**Bacteroides thetaiotaomicron BT_0910 – Magnesium chelatase, subunit I**

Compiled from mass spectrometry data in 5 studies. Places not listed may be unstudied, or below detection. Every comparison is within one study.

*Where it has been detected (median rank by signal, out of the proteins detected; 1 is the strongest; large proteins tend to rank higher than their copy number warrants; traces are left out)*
- cultured cells (Bacteroides thetaiotaomicron with Agathobacter rectalis)	rank 74 of 2000 (1 study)
- cultured cells	rank 150 of 1900 (4 studies, 64 to 260)

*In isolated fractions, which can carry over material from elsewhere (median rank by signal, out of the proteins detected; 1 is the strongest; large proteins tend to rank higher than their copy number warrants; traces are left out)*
- cultured cells, membranes	rank 160 of 3200 (1 study)

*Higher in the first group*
- mucin vs glucose as sole carbon source, in Bacteroides thetaiotaomicron VPI-5482 cultures in minimal medium: 1.5× (n=3)